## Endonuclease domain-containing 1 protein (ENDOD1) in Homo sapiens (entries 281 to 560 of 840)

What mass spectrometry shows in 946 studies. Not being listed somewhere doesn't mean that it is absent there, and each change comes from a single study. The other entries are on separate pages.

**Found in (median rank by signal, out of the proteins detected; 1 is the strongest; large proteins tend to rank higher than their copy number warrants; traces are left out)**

- AML blasts  no. 2400 of 5800 (2 studies, 1900 to 2800)
- nasal epithelium ALI culture (Homo sapiens with Severe acute respiratory syndrome coronavirus 2)  no. 2000 of 4300 (1 study)
- ovarian tumor  no. 2700 of 7300 (3 studies, 2600 to 2800)
- kidney tubular epithelial cells  no. 3000 of 9200 (1 study)
- OMM2.3 cells  no. 1800 of 3300 (1 study)
- fibroblastic foci  no. 1600 of 2700 (1 study)
- ARPE-19 cells  no. 2600 of 6600 (2 studies, 1900 to 3200)
- LS1034 cells  no. 2800 of 7900 (1 study)
- bronchial epithelial cells (Homo sapiens with Severe acute respiratory syndrome coronavirus 2)  no. 2300 of 5400 (1 study)
- PEER cells  no. 1800 of 3400 (1 study)
- UPMM3 cells  no. 1800 of 3200 (1 study)
- right atrial appendage  no. 2000 of 3900 (1 study)
- renal proximal tubular epithelial cells  no. 2800 of 7500 (1 study)
- WI-38 cells  no. 1600 of 2500 (1 study)
- HFFF-TERT fibroblasts (Homo sapiens with Human betaherpesvirus 5)  no. 2700 of 7000 (2 studies, 2500 to 2800)
- limbal epithelial stem cells  no. 2000 of 4100 (1 study)
- esophageal epithelium  no. 1600 of 2500 (1 study)
- internal thoracic artery endothelial cells  no. 1800 of 3000 (1 study)
- lung tumor  no. 2400 of 5700 (4 studies, 1700 to 3200)
- adipose-derived stem cells  no. 1800 of 3100 (1 study)
- CCRF-CEM cells  no. 1900 of 3600 (1 study)
- skull  no. 2100 of 4200 (2 studies, 1600 to 2600)
- MKN45 cells  no. 1600 of 2400 (1 study)
- cardiac fibroblasts  no. 2000 of 3900 (1 study)
- nasal epithelium ALI culture  no. 2100 of 4300 (1 study)
- low-grade serous ovarian cancer cells  no. 1900 of 3400 (1 study)
- fibroblasts  no. 2500 of 5700 (6 studies, 1400 to 3700)
- blood neutrophils  no. 1900 of 3400 (2 studies, 1000 to 2800)
- HFFF2 cells (Homo sapiens with Human betaherpesvirus 5)  no. 2700 of 6800 (1 study)
- HGEK-16 gingival keratinocytes (Homo sapiens with Aggregatibacter aphrophilus)  no. 1900 of 3300 (1 study)
- fibroblasts (Homo sapiens with Human betaherpesvirus 5)  no. 2700 of 6900 (1 study)
- left ventricle myocardium  no. 1700 of 2700 (1 study)
- HaCaT cells  no. 2800 of 7500 (4 studies, 2000 to 3500)
- pericytes (Homo sapiens with Human immunodeficiency virus 1 with Severe acute respiratory syndrome coronavirus 2)  no. 2600 of 6500 (1 study)
- PEO1 cells  no. 2600 of 6300 (1 study)
- HCT116 cells  no. 2500 of 6000 (24 studies, middle half 2000 to 2800)
- renal proximal tubular epithelial cells (Homo sapiens with BK polyomavirus)  no. 2900 of 7500 (1 study)
- differentiated neural progenitor cells  no. 2500 of 5900 (1 study)
- urothelial tumor cells  no. 2000 of 3700 (1 study)
- colon organoids  no. 2900 of 7500 (1 study)
- iPSC-derived neural cells  no. 3000 of 8300 (1 study)
- cancer cell lines  no. 2700 of 6600 (1 study)
- HCCLM3 cells  no. 2500 of 5800 (1 study)
- exocrine pancreas  no. 2500 of 5800 (2 studies, 2300 to 2700)
- PC-3 cells  no. 2900 of 7500 (5 studies, 1700 to 4300)
- ERα-CALUX cells  no. 2300 of 4700 (1 study)
- lung microvascular endothelial cells  no. 2300 of 4600 (1 study)
- SNU-423 cells  no. 2700 of 6600 (1 study)
- H1975 cells  no. 1900 of 3000 (1 study)
- ME-1 cells  no. 2600 of 5800 (1 study)
- RPMI 8226 cells  no. 2400 of 4900 (1 study)
- pancreatic neuroendocrine neoplasm  no. 2900 of 7000 (1 study)
- 22Rv1 cells  no. 2700 of 6300 (4 studies, 1700 to 4200)
- LOUCY cells  no. 2100 of 3600 (1 study)
- KURAMOCHI cells  no. 2400 of 5100 (1 study)
- HSMM-C3 cells  no. 2200 of 4100 (1 study)
- pelvis  no. 2500 of 5400 (1 study)
- HGEK-16 gingival keratinocytes  no. 1900 of 3100 (1 study)
- HFFF2 cells  no. 2800 of 6700 (1 study)
- pericytes (Homo sapiens with Severe acute respiratory syndrome coronavirus 2)  no. 2800 of 6500 (1 study)
- iPSC-derived midbrain dopaminergic neurons  no. 2900 of 6800 (2 studies, 1400 to 4300)
- sonicate fluid  no. 1800 of 2700 (1 study)
- placental villi (Homo sapiens with Zika virus)  no. 2000 of 3200 (1 study)
- SK-MEL-2 cells  no. 2800 of 6600 (1 study)
- CD34+ bone marrow cells  no. 2200 of 4100 (1 study)
- CD4+ T cells  no. 3100 of 7700 (2 studies, 2400 to 3700)
- HGEK-16 gingival keratinocytes (Homo sapiens with Aggregatibacter aphrophilus with Aggregatibacter actinomycetemcomitans)  no. 2000 of 3300 (1 study)
- SNU-C5 cells (Homo sapiens with Escherichia coli)  no. 3400 of 9100 (1 study)
- HBEC3-KT cells  no. 2400 of 4600 (1 study)
- placental villi  no. 2000 of 3200 (1 study)
- tumor  no. 2800 of 6200 (1 study)
- liver spheroids  no. 2700 of 5900 (1 study)
- prostate tumor orthograft (Homo sapiens with Mus musculus)  no. 1900 of 3000 (1 study)
- NCI-H1975 cells  no. 2600 of 5500 (2 studies, 1700 to 3600)
- myoblasts (Homo sapiens with Zika virus)  no. 2000 of 3300 (1 study)
- coronary artery endothelial cells  no. 2500 of 4800 (1 study)
- THP-1 cells (Homo sapiens with Mycobacterium marinum)  no. 2000 of 3100 (1 study)
- MDA-MB-231 cells  no. 2600 of 5200 (20 studies, middle half 2200 to 3400)
- low-grade serous ovarian carcinoma cell lines  no. 2700 of 5500 (1 study)
- rectal cancer  no. 2300 of 4000 (1 study)
- ileum  no. 2100 of 3500 (1 study)
- Panc-1 cells  no. 2900 of 6600 (5 studies, 630 to 5100)
- Purkinje cells  no. 2100 of 3400 (1 study)
- QH cells  no. 2200 of 3500 (1 study)
- hippocampal graft (Homo sapiens with Mus musculus)  no. 3200 of 7600 (1 study)
- NCI-H1650 cells  no. 2100 of 3300 (1 study)
- myoblasts  no. 2100 of 3400 (1 study)
- Tig120 fibroblasts  no. 2100 of 3500 (1 study)
- CD4+ CAR-T cells  no. 2600 of 5100 (1 study)
- SK-N-SH cells  no. 2100 of 3300 (1 study)
- SNU-C5 cells  no. 3300 of 8000 (1 study)
- SK-N-SH cells (Homo sapiens with Japanese encephalitis virus)  no. 2100 of 3200 (1 study)
- cytotrophoblast progenitor cells  no. 2000 of 2900 (1 study)
- SK-N-SH cells (Homo sapiens with West Nile virus)  no. 2100 of 3200 (1 study)
- HPNE cells  no. 2600 of 4900 (1 study)
- T24 cells  no. 3300 of 7700 (2 studies, 2900 to 3600)
- MRC-5 cells  no. 2900 of 5900 (1 study)
- Ishikawa cells  no. 3100 of 6800 (1 study)
- podocytes  no. 2000 of 2900 (1 study)
- anterior lens capsule  no. 2800 of 5500 (1 study)
- mesangial cells  no. 3100 of 6800 (1 study)
- HCT-15 cells  no. 2900 of 5900 (2 studies, 2500 to 3200)
- colorectal cancer organoids  no. 3000 of 6300 (2 studies, 2800 to 3100)
- heart  no. 2500 of 4300 (2 studies, 2100 to 2800)
- brain organoids (Homo sapiens with Oropouche virus)  no. 2700 of 5200 (1 study)
- pelvis bone marrow  no. 2800 of 5500 (1 study)
- GAMG cells  no. 3200 of 7000 (2 studies, 3100 to 3200)
- CD8+ CAR-T cells  no. 3000 of 6400 (1 study)
- BxPC-3 cells  no. 2200 of 3400 (2 studies)
- sperm  no. 3200 of 6800 (2 studies, 1800 to 4500)
- cortical organoids  no. 2700 of 4900 (3 studies, 2000 to 2800)
- A375 cells  no. 3000 of 6000 (8 studies, middle half 2700 to 3900)
- tonsil  no. 2300 of 3600 (2 studies, 1500 to 3100)
- HFFF-TERT fibroblasts  no. 3200 of 6900 (2 studies, 3100 to 3300)
- MCF10A cells  no. 3000 of 6000 (6 studies, 1700 to 4100)
- MRC-5 cells (Homo sapiens with Simian adenovirus Y25 with Severe acute respiratory syndrome coronavirus 2)  no. 3000 of 5900 (1 study)
- A-498 cells  no. 3300 of 7400 (1 study)
- dentate gyrus  no. 2700 of 4900 (1 study)
- urothelial tumoroids  no. 2400 of 3800 (1 study)
- EGI-1 cells  no. 3000 of 5800 (1 study)
- neural stem cells  no. 3600 of 8400 (2 studies, 2600 to 4600)
- choroid plexus organoids  no. 3100 of 6300 (1 study)
- T cells  no. 2500 of 4200 (4 studies, 1300 to 3500)
- HFFF-TERT fibroblasts (Homo sapiens with Vaccinia virus)  no. 3300 of 6900 (2 studies, 3200 to 3400)
- CaOV3 cells  no. 2800 of 5000 (1 study)
- RS4;11 cells  no. 3000 of 5800 (1 study)
- giant cell tumor of bone cells  no. 3300 of 7000 (1 study)
- osteosarcoma cells  no. 3300 of 7100 (1 study)
- testis  no. 3000 of 5700 (1 study)
- THP-1 cells  no. 2800 of 4800 (3 studies, 770 to 3700)
- CuFi-5 cells  no. 2400 of 3700 (1 study)
- U-87 MG cells  no. 3500 of 7900 (2 studies, 2900 to 4200)
- monocyte-derived macrophages  no. 3000 of 5800 (5 studies, 2000 to 3800)
- 1BR3-hTERT cells  no. 3400 of 7400 (1 study)
- liver  no. 2800 of 4900 (11 studies, middle half 2300 to 3200)
- HaCaT cells (Homo sapiens with Human alphaherpesvirus 1)  no. 3300 of 6600 (1 study)
- bone marrow mesenchymal progenitor cells  no. 2400 of 3500 (1 study)
- hTERT RPE-1 cells  no. 3400 of 7100 (3 studies, 1900 to 4500)
- cultured adipocytes  no. 3100 of 6000 (1 study)
- EBC-1 cells  no. 3400 of 7100 (1 study)
- jejunal mucosa  no. 3300 of 6400 (1 study)
- NALM-6 cells  no. 3700 of 8100 (1 study)
- umbilical vein endothelial cells  no. 3100 of 5900 (3 studies, 2500 to 3400)
- adipocytes  no. 2500 of 3700 (2 studies, 2100 to 2900)
- KM12SM cells  no. 3300 of 6700 (1 study)
- RC-K8 cells  no. 3600 of 7800 (1 study)
- CD4+CCR6+ T cells  no. 2900 of 5000 (1 study)
- left ventricle  no. 2900 of 5000 (5 studies, 2200 to 4500)
- OV231 cells  no. 3500 of 7200 (1 study)
- heart left ventricle  no. 3400 of 6800 (2 studies, 3000 to 3800)
- KYSE-270 cells  no. 3700 of 8300 (1 study)
- KM12L4a cells  no. 3100 of 5600 (1 study)
- peripheral blood leukemia cells  no. 3100 of 5600 (2 studies, 2500 to 3700)
- cultured cancer cells  no. 3800 of 8300 (1 study)
- HFF-1 cells  no. 3500 of 7200 (2 studies, 2800 to 4200)
- kidney organoids  no. 2700 of 4200 (1 study)
- MCF7 cells  no. 3400 of 6900 (13 studies, middle half 3100 to 3800)
- BT-474 cells  no. 3700 of 7700 (2 studies, 3600 to 3700)
- U2OS cells  no. 3500 of 7000 (10 studies, middle half 2900 to 3800)
- SK-N-BE(2) cells  no. 3400 of 6800 (2 studies, 3200 to 3700)
- A549 cells (Homo sapiens with Influenza A virus)  no. 3900 of 8800 (2 studies, 2700 to 5100)
- vertebra  no. 3200 of 5700 (1 study)
- MCF7 and T47D cells  no. 3600 of 7400 (1 study)
- dermal microvascular endothelial cells  no. 3400 of 6700 (2 studies, 2500 to 4300)
- AGS cells  no. 3400 of 6500 (2 studies, 1900 to 4900)
- RH36 cells  no. 2700 of 4300 (1 study)
- TT cells  no. 3800 of 8100 (1 study)
- AML cells  no. 3300 of 6000 (3 studies, 1800 to 4600)
- KM12C cells  no. 3500 of 6800 (1 study)
- KBM-7 cells  no. 3700 of 7500 (1 study)
- Hep3B2.1-7 cells  no. 3400 of 6600 (1 study)
- SW480 cells  no. 3500 of 6900 (7 studies, 2200 to 4600)
- MEG-01 cells  no. 3600 of 7300 (2 studies, 2100 to 5200)
- A549-hACE2 cells (Homo sapiens with Severe acute respiratory syndrome coronavirus 2)  no. 3500 of 6700 (1 study)
- foreskin fibroblasts  no. 2900 of 4800 (1 study)
- DU145 cells  no. 3400 of 6200 (2 studies, 3300 to 3400)
- nasal mucosa  no. 2700 of 4000 (1 study)
- stem cell-derived islets  no. 2900 of 4700 (1 study)
- endothelial cells  no. 2800 of 4300 (1 study)
- MDA-MB-468 cells  no. 3900 of 8200 (2 studies, 3900 to 4000)
- HepG2 cells  no. 3700 of 7400 (14 studies, middle half 2800 to 4600)
- A549-hACE2 cells  no. 3600 of 6700 (1 study)
- BT-20 cells  no. 3900 of 8100 (1 study)
- dermal lymphatic endothelial cells  no. 3000 of 4600 (1 study)
- K562 cells  no. 3600 of 7000 (13 studies, middle half 2900 to 4400)
- fibroblasts (Homo sapiens with human cytomegalovirus)  no. 3500 of 6600 (1 study)
- fibroblasts (Homo sapiens with Murine respirovirus)  no. 3700 of 7300 (1 study)
- luminal progenitor cells  no. 3300 of 5800 (1 study)
- K029A cells  no. 3600 of 6600 (1 study)
- OVCAR-3 cells  no. 4100 of 8700 (2 studies, 3300 to 5000)
- acute myeloid leukemia cells  no. 2900 of 4300 (1 study)
- colon cancer cells  no. 3500 of 6100 (1 study)
- HEL92.1.7 cells  no. 3400 of 5800 (1 study)
- iPSC-derived macrophages  no. 3600 of 6400 (2 studies, 2500 to 4700)
- iPSC-derived neuronal cells  no. 3900 of 7600 (1 study)
- SH-SY5Y cells  no. 4100 of 8400 (5 studies, 2400 to 6400)
- Burkitt lymphoma tumor  no. 3100 of 4900 (1 study)
- cerebral organoids  no. 3800 of 7200 (4 studies, 2100 to 4800)
- A549-ACE2 cells (Homo sapiens with Severe acute respiratory syndrome-related coronavirus)  no. 3400 of 5700 (1 study)
- A549 cells (Homo sapiens with Simian adenovirus Y25 with Severe acute respiratory syndrome coronavirus 2)  no. 3600 of 6400 (1 study)
- T-REx-293 cells  no. 4300 of 8900 (1 study)
- T47D cells  no. 3400 of 5600 (5 studies, 1900 to 4000)
- iPSC-derived retinal pigment epithelium  no. 4000 of 7600 (1 study)
- A549 cells  no. 3900 of 7300 (17 studies, middle half 3500 to 4300)
- THP-1 macrophages  no. 3400 of 5500 (3 studies, 3000 to 3800)
- A549-ACE2 cells  no. 3600 of 6000 (2 studies, 3500 to 3700)
- SCaBER cells  no. 3400 of 5400 (1 study)
- OVCAR-8 cells  no. 3700 of 6300 (2 studies, 3600 to 3900)
- OCI-Ly1 cells  no. 4200 of 7900 (1 study)
- cervical squamous cell carcinoma cells  no. 3700 of 6300 (1 study)
- bronchoalveolar lavage fluid  no. 3200 of 4600 (1 study)
- pancreatic cancer cells  no. 3600 of 5900 (2 studies, 2100 to 5100)
- A549-ACE2 cells (Homo sapiens with Severe acute respiratory syndrome coronavirus 2)  no. 3700 of 6000 (2 studies)
- lymphoma cell lines  no. 4600 of 9100 (1 study)
- N/TERT keratinocytes  no. 3300 of 4700 (1 study)
- HMy2.C1R cells  no. 4200 of 7700 (1 study)
- HEK293T cells  no. 3900 of 6400 (15 studies, middle half 3600 to 4400)
- HEK293 cells  no. 4100 of 7100 (22 studies, middle half 3400 to 4500)
- 1321N1 cells  no. 5100 of 11000 (1 study)
- mesenchymal stem cells  no. 3900 of 6300 (3 studies, 1600 to 4600)
- trophectoderm-like cells  no. 4600 of 8600 (1 study)
- MelJuSo cells  no. 4000 of 6700 (1 study)
- mobilized peripheral blood CD34+ cells  no. 4500 of 8300 (1 study)
- AMO-1 cells  no. 3600 of 5300 (1 study)
- SK-BR-3 cells  no. 3700 of 5700 (2 studies, 3700 to 3800)
- JeKo-1 cells  no. 3700 of 5500 (1 study)
- Merkel cell carcinoma xenograft tumor (Homo sapiens with Mus musculus)  no. 5200 of 11000 (1 study)
- SW620 cells  no. 4200 of 6800 (3 studies, 3600 to 4200)
- COR-L24 cells  no. 4700 of 8500 (1 study)
- GSC456 glioblastoma stem cells  no. 4300 of 7000 (1 study)
- A431 cells  no. 4000 of 6200 (2 studies, 2700 to 5400)
- T-ALL cells  no. 4400 of 7500 (1 study)
- iPSC-derived cardiomyocytes  no. 4200 of 6500 (3 studies, 1800 to 5500)
- MM.1S cells  no. 4100 of 6400 (4 studies, 3600 to 5800)
- iPSC-derived dopaminergic neurons  no. 4900 of 8800 (1 study)
- A375R cells  no. 3900 of 5600 (1 study)
- cultured breast cell line  no. 4400 of 6900 (1 study)
- MIA PaCa-2 cells  no. 4400 of 6800 (3 studies, 3500 to 4600)
- KG-1a cells  no. 4100 of 6000 (1 study)
- HAP1 cells  no. 4700 of 7800 (4 studies, 3900 to 6200)
- iPSC-derived astrocytes (Homo sapiens with JC polyomavirus)  no. 4700 of 7600 (1 study)
- LPS141 cells  no. 4400 of 6600 (1 study)
- leukemic stem/progenitor cells  no. 4900 of 7800 (1 study)
- LM2 cells  no. 4800 of 7400 (1 study)
- OPM-2 cells  no. 5000 of 8100 (1 study)
- PSN1 cells  no. 5300 of 8900 (1 study)
- Mast97 cells  no. 5200 of 8700 (1 study)
- NCI-H660 cells  no. 5500 of 9500 (1 study)
- BLM cells  no. 4900 of 7700 (1 study)
- THP-1 macrophages (Homo sapiens with Vaccinia virus)  no. 5000 of 7200 (1 study)
- SK-MEL-147 cells  no. 5300 of 8000 (1 study)
- LP-1 cells  no. 5500 of 8100 (1 study)
- KCNR cells  no. 6000 of 8700 (1 study)

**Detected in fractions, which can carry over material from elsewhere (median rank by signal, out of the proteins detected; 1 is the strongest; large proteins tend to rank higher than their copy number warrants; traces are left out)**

- metastatic melanoma tissue, extracellular vesicles  no. 150 of 6000 (1 study)
- brain white matter, myelin  no. 160 of 4600 (1 study)
- middle frontal gyrus, membranes  no. 130 of 1700 (1 study)
- cerebral cortex, sarkosyl-insoluble fraction  no. 140 of 1800 (1 study)
- red blood cells, membranes  no. 100 of 770 (2 studies, 96 to 110)
- platelets, secretome  no. 190 of 1900 (1 study)
- cingulate gyrus, sarkosyl-insoluble fraction  no. 150 of 1100 (1 study)
- skin, amyloid fibril extract  no. 210 of 1900 (1 study)
- myoblasts, membranes  no. 280 of 3000 (1 study)
- P493-6 cells, membranes  no. 270 of 2700 (1 study)
- spinal cord, synaptoneurosomes  no. 390 of 5500 (1 study)
- leukocyte- and platelet-rich fibrin, culture medium  no. 160 of 900 (1 study)
- blood plasma, depleted of abundant proteins  no. 350 of 3900 (2 studies, 190 to 510)
- lung, extracellular vesicles  no. 250 of 1800 (1 study)
- red blood cells, membrane vesicles  no. 120 of 410 (1 study)
- cerebrospinal fluid, extracellular vesicles  no. 140 of 470 (1 study)
- HEK293T cells, REEP5-positive ER membrane vesicles  no. 400 of 3700 (1 study)
- MDA-MB-231 cells, membranes  no. 470 of 4300 (1 study)
- N/TERT keratinocytes, cell surface  no. 400 of 2800 (1 study)
- cerebrospinal fluid, depleted of abundant proteins  no. 210 of 750 (3 studies, 150 to 270)
- SHEP21N cells, membranes  no. 440 of 3200 (1 study)
- cerebral cortex, microvessels  no. 610 of 6100 (1 study)
- angular gyrus, Sarkosyl-soluble fraction  no. 510 of 4000 (1 study)
- carotid atherosclerotic plaque, extracellular vesicles  no. 270 of 1100 (1 study)
- glomerulus, cellular fraction  no. 410 of 2300 (1 study)
- retinal pigment epithelium, mitochondria-enriched fraction  no. 580 of 4100 (1 study)
- Caco-2 cells, membranes  no. 460 of 2600 (1 study)